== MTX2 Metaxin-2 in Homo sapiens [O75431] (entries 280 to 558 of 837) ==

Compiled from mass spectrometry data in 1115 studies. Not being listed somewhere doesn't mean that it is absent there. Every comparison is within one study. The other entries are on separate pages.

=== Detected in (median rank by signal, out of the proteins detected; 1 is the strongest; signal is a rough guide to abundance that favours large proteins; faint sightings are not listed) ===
• jejunal enterocytes: rank 2100 of 6200 (1 study)
• HBLAK cells: rank 1300 of 2400 (1 study)
• OPM-2 cells: rank 2400 of 8100 (1 study)
• DAOY cells: rank 2100 of 5900 (2 studies, 2000 to 2100)
• SW1463 cells: rank 2500 of 8600 (1 study)
• HPAC cells: rank 1700 of 4100 (2 studies, 1300 to 2100)
• cardiac endothelial cells: rank 2500 of 8400 (1 study)
• midbrain organoids: rank 1300 of 2500 (1 study)
• differentiated neural progenitor cells: rank 2100 of 5900 (1 study)
• NT2-D1 cells: rank 1900 of 4800 (1 study)
• DKFZ-BT40 cells: rank 2000 of 5600 (1 study)
• iPSC-derived microglia: rank 1900 of 4800 (4 studies, 800 to 3200)
• MM.1S cells: rank 2000 of 5600 (8 studies, middle half 1600 to 2800)
• RPMI-8226 cells: rank 2100 of 6200 (2 studies, 2100 to 2200)
• K562 cells: rank 2100 of 6000 (20 studies, middle half 1600 to 2700)
• substantia nigra: rank 1900 of 4800 (3 studies, 870 to 3200)
• HFF-1 cells (Homo sapiens with Human betaherpesvirus 5): rank 1900 of 5100 (1 study)
• KM12SM cells: rank 2200 of 6700 (1 study)
• bronchial epithelial cells (Homo sapiens with Severe acute respiratory syndrome coronavirus 2): rank 2000 of 5400 (1 study)
• Caco-2 cells: rank 2000 of 5200 (3 studies, 1700 to 2400)
• NCI-H1650 cells: rank 1600 of 3300 (1 study)
• THP-1 macrophages: rank 2100 of 5500 (5 studies, 1900 to 3100)
• SU.86.86 cells: rank 2500 of 7900 (1 study)
• U1 cells (Homo sapiens with Human immunodeficiency virus 1): rank 2200 of 6400 (1 study)
• aortic endothelial cells: rank 2600 of 8600 (1 study)
• peripheral blood leukocytes: rank 1800 of 4100 (1 study)
• Hep3B2.1-7 cells: rank 2200 of 6600 (1 study)
• Jurkat cells: rank 2100 of 5900 (18 studies, middle half 1600 to 2700)
• U937 cells: rank 2100 of 5800 (5 studies, 1900 to 3300)
• pancreatic tumor epithelium: rank 1600 of 3200 (1 study)
• BeWo b30 cells: rank 1700 of 4000 (1 study)
• astrocytes (Homo sapiens with Human immunodeficiency virus 1 with Severe acute respiratory syndrome coronavirus 2): rank 2100 of 5600 (1 study)
• perirhinal cortex: rank 2000 of 4900 (1 study)
• QBI-293 cells: rank 2300 of 7000 (1 study)
• Mono-Mac-6 cells: rank 2200 of 6000 (1 study)
• HFF-1 cells: rank 2000 of 5400 (3 studies, 1600 to 2300)
• Ramos cells: rank 1900 of 4500 (5 studies, 1300 to 2400)
• Caco-2 cells (Homo sapiens with Severe acute respiratory syndrome coronavirus 2): rank 2000 of 5100 (4 studies, 1600 to 2500)
• THP-1 cells: rank 2200 of 5900 (12 studies, middle half 2000 to 3500)
• middle temporal gyrus: rank 1600 of 3200 (1 study)
• liver endothelial cells: rank 2600 of 8400 (1 study)
• MelJuSo cells: rank 2000 of 5000 (2 studies, 1800 to 2200)
• foreskin fibroblasts: rank 1500 of 3000 (3 studies, 1300 to 3500)
• HUVEC: rank 2300 of 6500 (5 studies, 2200 to 3200)
• intestinal organoid monolayers (Homo sapiens with microbial community): rank 2300 of 6300 (1 study)
• AML cells: rank 2200 of 5800 (4 studies, 1800 to 4000)
• CuFi-5 cells: rank 1700 of 3700 (1 study)
• 2102Ep cells: rank 1600 of 3200 (1 study)
• MCF7-TR cells: rank 1600 of 3100 (1 study)
• kidney endothelial cells: rank 2600 of 8500 (1 study)
• prefrontal cortex: rank 2600 of 8500 (1 study)
• testis: rank 2200 of 5700 (1 study)
• lymphoblastoid cells: rank 1700 of 3600 (2 studies, 1500 to 1900)
• JHOC-5 cells: rank 2400 of 6900 (2 studies, 1500 to 3300)
• MIA PaCa-2 cells: rank 2200 of 5700 (8 studies, middle half 2000 to 2300)
• HFE145 cells: rank 1400 of 2400 (1 study)
• OMM2.3 cells: rank 1600 of 3300 (1 study)
• SUIT-2 cells: rank 1300 of 2100 (1 study)
• Panc 10.05 cells: rank 2100 of 5500 (1 study)
• astrocytes (Homo sapiens with Severe acute respiratory syndrome coronavirus 2): rank 2200 of 5600 (1 study)
• kidney organoids: rank 1900 of 4200 (1 study)
• medulloblastoma: rank 2500 of 7700 (2 studies, 2200 to 2800)
• LX-2 cells: rank 2500 of 7300 (2 studies, 1700 to 3200)
• T24 cells: rank 1900 of 4400 (4 studies, 970 to 3000)
• pancreatic stellate cells: rank 1900 of 4200 (1 study)
• BLM cells: rank 2600 of 7700 (1 study)
• HCT116 cells: rank 2200 of 5700 (29 studies, middle half 1900 to 2900)
• lentoid bodies: rank 2700 of 8700 (1 study)
• brain endothelial cells: rank 2700 of 8500 (1 study)
• peripheral blood mononuclear cells: rank 2200 of 5900 (3 studies, 1700 to 2600)
• SKOV3-IP1 cells: rank 2300 of 6300 (1 study)
• PNT1A cells: rank 2100 of 5300 (1 study)
• ABC-1 cells: rank 1700 of 3300 (1 study)
• KURAMOCHI cells: rank 2100 of 5100 (1 study)
• THP-1 cells (Homo sapiens with Mycobacterium marinum): rank 1600 of 3100 (1 study)
• SW480 cells: rank 2400 of 6900 (7 studies, 1200 to 3200)
• white matter: rank 2100 of 5200 (2 studies, 1700 to 2500)
• valve interstitial cells: rank 2600 of 7600 (1 study)
• 1321N1 cells: rank 3000 of 11000 (1 study)
• TT cells: rank 2600 of 8100 (1 study)
• H4 cells: rank 2100 of 5100 (1 study)
• AC16 cells: rank 2400 of 6500 (2 studies, 2100 to 2700)
• A-498 cells: rank 2100 of 5300 (2 studies, 1900 to 2400)
• EGI-1 cells: rank 2200 of 5800 (1 study)
• SW480 and SW620 cells: rank 1800 of 3700 (1 study)
• LS1034 cells: rank 2600 of 7900 (1 study)
• jejunal enteroids: rank 2400 of 6700 (1 study)
• BT-474 cells: rank 2600 of 7700 (2 studies)
• PeTa cells: rank 1800 of 3700 (1 study)
• lung endothelial cells: rank 2700 of 8500 (1 study)
• Panc-1 cells: rank 2400 of 6600 (5 studies, 1800 to 4000)
• bone marrow mesenchymal progenitor cells: rank 1700 of 3500 (1 study)
• colorectal tumor: rank 2100 of 5100 (4 studies, 1000 to 3500)
• olfactory neuroepithelial cells: rank 1600 of 2900 (1 study)
• bladder cancer cell lines: rank 2100 of 4900 (1 study)
• cancer cell lines: rank 2500 of 6900 (2 studies, 1900 to 3100)
• monocyte-derived macrophages: rank 2200 of 5700 (6 studies, 1200 to 3400)
• pericytes: rank 2400 of 6500 (1 study)
• HK-2 cells (Homo sapiens with Severe acute respiratory syndrome coronavirus 2): rank 2000 of 4300 (1 study)
• UPMM3 cells: rank 1700 of 3200 (1 study)
• pluripotent stem cell-derived neurons: rank 1900 of 4100 (1 study)
• MDA-MB-231 cells: rank 2200 of 5300 (26 studies, middle half 1900 to 2500)
• A2780 cells: rank 2600 of 7300 (3 studies, 1800 to 2900)
• exocrine pancreas parenchyma: rank 2300 of 5900 (1 study)
• fibroblasts (Homo sapiens with human cytomegalovirus): rank 2400 of 6600 (1 study)
• HepAD38 cells: rank 2000 of 4400 (1 study)
• retina: rank 1900 of 4100 (2 studies, 1500 to 2400)
• urinary bladder: rank 2000 of 4600 (1 study)
• CD34+ hematopoietic stem/progenitor cells: rank 2500 of 7000 (1 study)
• pancreatic cancer cells: rank 2400 of 6300 (3 studies, 1600 to 2800)
• SeAx cells: rank 1800 of 3500 (1 study)
• VM-Cub-1 cells: rank 1500 of 2400 (1 study)
• HSC-6 cells: rank 1700 of 3200 (1 study)
• lung microvascular endothelial cells: rank 2100 of 4600 (1 study)
• astrocytes: rank 2300 of 5600 (1 study)
• hTERT RPE-1 cells: rank 2600 of 7100 (3 studies, 1700 to 3900)
• colon mucosa: rank 1900 of 3700 (4 studies, 900 to 2500)
• primary hepatocytes: rank 2200 of 5400 (2 studies, 2000 to 2500)
• rectal cancer: rank 1900 of 4000 (1 study)
• skeletal muscle myotubes: rank 1800 of 3400 (2 studies, 1600 to 2000)
• SK-OV-3 cells: rank 2100 of 4800 (3 studies, 1400 to 2900)
• WaGa cells (Homo sapiens with Merkel cell polyomavirus): rank 2000 of 4200 (1 study)
• craniopharyngioma: rank 1800 of 3600 (1 study)
• ACHN cells: rank 1800 of 3400 (1 study)
• CA1 region of hippocampus: rank 2200 of 5300 (1 study)
• SCC-25 cells: rank 1800 of 3300 (1 study)
• coronary artery smooth muscle cells: rank 1900 of 3600 (2 studies, 1800 to 1900)
• A375 cells: rank 2400 of 6000 (13 studies, middle half 2000 to 3100)
• chronic lymphocytic leukemia cells: rank 1900 of 3800 (3 studies, 1600 to 2100)
• 22Rv1 cells: rank 2200 of 5200 (7 studies, 1200 to 4500)
• nasal epithelium ALI culture (Homo sapiens with Severe acute respiratory syndrome coronavirus 2): rank 2000 of 4300 (1 study)
• T cells: rank 1800 of 3300 (4 studies, 1400 to 3500)
• umbilical vein endothelial cells: rank 2300 of 5400 (3 studies, 1500 to 2900)
• low-grade serous ovarian carcinoma cell lines: rank 2300 of 5500 (1 study)
• iPSC-derived astrocytes: rank 2600 of 6800 (4 studies, 580 to 4100)
• MKN cells: rank 1500 of 2200 (1 study)
• neural stem cell spheroids: rank 1600 of 2600 (1 study)
• cytotrophoblast progenitor cells: rank 1700 of 2900 (1 study)
• Hs 766T cells: rank 1600 of 2700 (1 study)
• UPMM2 cells: rank 1700 of 3000 (1 study)
• A1847 cells: rank 2100 of 4400 (1 study)
• pheochromocytoma cells: rank 1900 of 3600 (1 study)
• pericytes (Homo sapiens with Severe acute respiratory syndrome coronavirus 2): rank 2500 of 6500 (1 study)
• LP-1 cells: rank 2800 of 8100 (1 study)
• transplanted colon organoids: rank 2100 of 4700 (1 study)
• SW1990 cells: rank 2600 of 7000 (1 study)
• exocrine pancreas: rank 2400 of 5800 (2 studies)
• nasal epithelium ALI culture: rank 2100 of 4300 (1 study)
• SK-MEL-147 cells: rank 2800 of 8000 (1 study)
• pericytes (Homo sapiens with Human immunodeficiency virus 1 with Severe acute respiratory syndrome coronavirus 2): rank 2500 of 6500 (1 study)
• CD4+CCR6+ T cells: rank 2200 of 5000 (1 study)
• iPSC-derived cardiomyocyte differentiation culture: rank 2100 of 4400 (1 study)
• LS174T cells: rank 2200 of 4700 (2 studies, 2100 to 2200)
• trophectoderm-like cells: rank 2900 of 8600 (1 study)
• lung: rank 2200 of 4700 (7 studies, 1500 to 3300)
• coronary artery endothelial cells: rank 2200 of 4700 (3 studies, 2000 to 2600)
• medulloblastoma tumor: rank 2900 of 8300 (1 study)
• hTERT-BJ-5ta fibroblasts: rank 1500 of 2300 (1 study)
• stem cell-derived cardiomyocyte aggregates: rank 2000 of 4000 (1 study)
• breast cell lines: rank 1500 of 2300 (1 study)
• KG-1a cells: rank 2500 of 6000 (1 study)
• dermal fibroblasts: rank 2400 of 5800 (6 studies, 2200 to 3900)
• kidney tubular epithelial cells: rank 3100 of 9200 (1 study)
• MO3.13 cells: rank 1600 of 2400 (2 studies, 1100 to 2000)
• MCF7 cells: rank 2200 of 4600 (26 studies, middle half 1700 to 2800)
• SW48 cells: rank 1900 of 3400 (1 study)
• HaCaT cells: rank 2400 of 5800 (5 studies, 480 to 3000)
• jejunal mucosa: rank 2600 of 6400 (1 study)
• N/TERT keratinocytes: rank 2200 of 4700 (1 study)
• KGN cells: rank 2000 of 4100 (3 studies, 1300 to 2500)
• THP-1 macrophages (Homo sapiens with Vaccinia virus): rank 2700 of 7200 (1 study)
• pancreatic islets: rank 2200 of 4700 (3 studies, 2100 to 2600)
• CD8+ T cells: rank 1600 of 2600 (1 study)
• WPMY-1 cells: rank 1800 of 3100 (1 study)
• NUGC cells: rank 1500 of 2200 (1 study)
• pancreatic β-like cell spheroids: rank 1600 of 2400 (1 study)
• meninges: rank 1600 of 2400 (1 study)
• HBEC3-KT cells: rank 2200 of 4600 (1 study)
• MDA-MB-468 cells: rank 2400 of 5600 (5 studies, 1200 to 2900)
• myotubes: rank 2000 of 3700 (2 studies, 1500 to 2400)
• CaOV3 cells: rank 2300 of 5000 (1 study)
• HaCaT cells (Homo sapiens with Human alphaherpesvirus 1): rank 2500 of 5800 (1 study)
• mesenchymal stem cells: rank 2200 of 4800 (4 studies, 1100 to 4200)
• neuroblastoma cells: rank 2000 of 3800 (1 study)
• iPSC-derived neuronal cells: rank 2800 of 7600 (1 study)
• U251 cells: rank 2400 of 5400 (3 studies, 2300 to 4700)
• T47D cells: rank 2400 of 5600 (5 studies, 1600 to 3100)
• head and neck squamous cell carcinoma tumor: rank 3100 of 9200 (1 study)
• trophoblast stem cells: rank 2400 of 5200 (2 studies, 2300 to 2400)
• bronchoalveolar lavage fluid: rank 2200 of 4600 (1 study)
• OMM2.5 cells: rank 1900 of 3400 (1 study)
• RPE1 cells: rank 2200 of 4600 (3 studies, 1500 to 2300)
• ME-1 cells: rank 2500 of 5800 (1 study)
• thymus: rank 1800 of 3100 (1 study)
• U2OS cells: rank 2500 of 5900 (16 studies, middle half 1900 to 2900)
• skin tumor: rank 2700 of 6500 (1 study)
• CFPAC-1 cells: rank 1600 of 2300 (1 study)
• HUVEC-CS cells: rank 2600 of 5900 (1 study)
• keratinocytes: rank 2200 of 4200 (5 studies, 1200 to 2800)
• UM-UC-3 cells: rank 2400 of 5200 (1 study)
• SU-DIPGXIII cells: rank 1700 of 2600 (1 study)
• SF188 cells: rank 1800 of 2800 (1 study)
• pluripotent stem cells: rank 2500 of 5600 (1 study)
• internal thoracic artery endothelial cells: rank 1800 of 3000 (1 study)
• iris: rank 1800 of 2800 (1 study)
• cervical squamous cell carcinoma cells: rank 2700 of 6300 (1 study)
• Hs 578T cells: rank 2500 of 5600 (2 studies, 1600 to 3500)
• HT-1080 cells: rank 2400 of 5000 (5 studies, 1700 to 3300)
• SK-N-SH cells (Homo sapiens with Severe acute respiratory syndrome coronavirus 2): rank 2300 of 4600 (1 study)
• GP2d cells: rank 2700 of 6200 (1 study)
• CD34+ bone marrow cells: rank 2200 of 4100 (1 study)
• UPMD2 cells: rank 1900 of 3200 (1 study)
• IGROV1 cells: rank 2500 of 5200 (1 study)
• tumor pericytes: rank 2500 of 5600 (1 study)
• HCT-15 cells: rank 2600 of 5900 (2 studies, 2200 to 3000)
• MFM223 and MDA-MB-231 cells: rank 2800 of 6900 (1 study)
• MCF10A cells: rank 2700 of 6300 (7 studies, 1300 to 2900)
• lung tumor: rank 2600 of 5700 (4 studies, 1500 to 3900)
• A673 cells: rank 2600 of 5900 (2 studies, 2600 to 2700)
• KARPAS-45 cells: rank 2000 of 3400 (1 study)
• MOLT-4 cells: rank 2600 of 5600 (2 studies, 2400 to 2700)
• PL45 cells: rank 1700 of 2500 (1 study)
• RPTEC/TERT1 cells: rank 2200 of 4000 (1 study)
• CHLA-266 cells: rank 1800 of 2700 (1 study)
• OCI-AML5 cells: rank 2700 of 5900 (1 study)
• Caki-2 cells: rank 2000 of 3300 (1 study)
• SNU-387 cells: rank 2800 of 6300 (2 studies, 2700 to 2800)
• cardiac fibroblasts: rank 2200 of 3900 (1 study)
• stem cell-derived cerebral organoids: rank 2600 of 5600 (1 study)
• thyroid gland: rank 2200 of 4000 (1 study)
• BT-20 cells: rank 2700 of 6000 (2 studies, 2100 to 3400)
• ECRF24 cells: rank 2000 of 3300 (1 study)
• HCC1937 cells: rank 2200 of 4100 (1 study)
• A549 cells (Homo sapiens with Severe acute respiratory syndrome coronavirus 2): rank 2400 of 4500 (3 studies, 1400 to 2600)
• medulla oblongata: rank 1900 of 2900 (1 study)
• NB1 cells: rank 3200 of 8300 (2 studies, 2300 to 4200)
• Caki-1 cells: rank 2000 of 3400 (1 study)
• NALM-6 cells: rank 3200 of 8100 (1 study)
• placental villi: rank 2000 of 3200 (1 study)
• breast tumor: rank 2700 of 5700 (2 studies, 1800 to 3600)
• OCI-AML3 cells: rank 2600 of 5200 (2 studies, 2100 to 3000)
• epithelial cells: rank 1900 of 2900 (1 study)
• HCCLM3 cells: rank 2700 of 5800 (1 study)
• SNU-C5 cells (Homo sapiens with Escherichia coli): rank 3400 of 9100 (1 study)
• pelvis: rank 2600 of 5400 (1 study)
• DLD-1 cells: rank 2400 of 4600 (7 studies, 1900 to 3700)
• fibroblasts: rank 2700 of 5700 (6 studies, 1500 to 4000)
• colon goblet cells: rank 3000 of 6800 (1 study)
• BJ-5ta cells: rank 2900 of 6400 (1 study)
• HPAF-II cells: rank 1900 of 2700 (3 studies, 880 to 2100)
• HPB-ALL cells: rank 2100 of 3200 (1 study)
• ileum: rank 2200 of 3500 (1 study)
• dorsolateral prefrontal cortex: rank 1900 of 2800 (1 study)
• LNCaP AI cells: rank 3000 of 6700 (1 study)
• HFFF-TERT fibroblasts: rank 3000 of 6900 (2 studies)
• colon organoids: rank 2100 of 3300 (3 studies, 1000 to 2100)
• iPSC-derived astrocytes (Homo sapiens with JC polyomavirus): rank 3200 of 7600 (1 study)
• GAMG cells: rank 3000 of 7000 (2 studies, 2500 to 3500)
• brain microvascular endothelial cells: rank 2500 of 4900 (5 studies, 2100 to 2900)
• RERF-LC-KJ cells: rank 2100 of 3300 (1 study)
• AGS cells: rank 2600 of 5300 (3 studies, 2500 to 3000)
• RC-K8 cells: rank 3200 of 7800 (1 study)
• HFF-1 cells (Homo sapiens with Monkeypox virus): rank 2000 of 3000 (1 study)
• OVSAHO cells: rank 2600 of 5000 (1 study)
• OE33 cells: rank 2500 of 4600 (2 studies, 2000 to 2900)
• HEL cells: rank 2700 of 5500 (1 study)
• mammary xenograft tumor (Homo sapiens with Mus musculus): rank 3300 of 8100 (1 study)
• RKO cells: rank 3000 of 6600 (4 studies, 2200 to 3500)
• MV4-11 cells: rank 3000 of 6700 (5 studies, 2000 to 3200)
• liver metastasis: rank 3100 of 7000 (1 study)
• cancer-associated fibroblasts: rank 3000 of 6700 (2 studies, 2900 to 3200)
• DU145 cells: rank 2900 of 6200 (2 studies, 2700 to 3100)
• HFFF-TERT fibroblasts (Homo sapiens with Vaccinia virus): rank 3100 of 6900 (2 studies, 3000 to 3100)
• HPNE cells: rank 2600 of 4900 (1 study)
• thoracic aorta: rank 3100 of 6800 (1 study)
• dermal microvascular endothelial cells: rank 3000 of 6700 (2 studies, 2600 to 3500)
• A549-hACE2 cells (Homo sapiens with Severe acute respiratory syndrome coronavirus 2): rank 3000 of 6700 (1 study)
• skin fibroblasts: rank 2500 of 4400 (7 studies, 1200 to 3100)
• brainstem: rank 2400 of 4000 (1 study)